## Gallus gallus Alkaline phosphatase (ALPL)

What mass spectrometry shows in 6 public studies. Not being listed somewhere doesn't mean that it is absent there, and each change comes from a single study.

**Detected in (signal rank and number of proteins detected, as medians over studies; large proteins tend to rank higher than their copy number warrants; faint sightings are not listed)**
  blood plasma; no. 320 of 660 (1 study)
  DT40 cells; no. 980 of 5100 (2 studies, 890 to 1100)
  chondrogenic micromass culture; no. 2900 of 5900 (1 study)
  brain; no. 3800 of 6300 (1 study)

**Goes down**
  day 15 vs day 1 of chondrogenic culture [chondrogenic micromass cultures from chicken embryonic limb bud chondroprogenitor cells]: quantified only in Day 1 (n=3)

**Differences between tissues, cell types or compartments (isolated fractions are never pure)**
  migrasomes (collagen) vs cell body [Gallus gallus embryo cells]: 2.5x higher (n=3)
  migrasomes (trypsin) vs cell body [Gallus gallus embryo cells]: 2.8x higher (n=2)